== VIT_13s0019g02350 Mitochondrial glycoprotein in Vitis vinifera ==

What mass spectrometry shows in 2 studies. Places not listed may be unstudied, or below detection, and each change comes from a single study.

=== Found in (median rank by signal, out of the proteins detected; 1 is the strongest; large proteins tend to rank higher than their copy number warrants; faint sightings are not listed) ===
  leaf petiole	#590 of 3900 (1 study)
  leaf petiole (Vitis vinifera with Grapevine red blotch virus)	#660 of 4000 (1 study)
  berry skin	#590 of 1000 (1 study)
  berry skin (Vitis vinifera with Vitis berlandieri with Vitis riparia)	#630 of 1000 (1 study)
  leaf	#1200 of 2900 (1 study)
  leaf (Vitis vinifera with Grapevine red blotch virus)	#1200 of 3000 (1 study)
  young leaf	#1300 of 2400 (1 study)
  young leaf (Vitis vinifera with Grapevine red blotch virus)	#1300 of 2400 (1 study)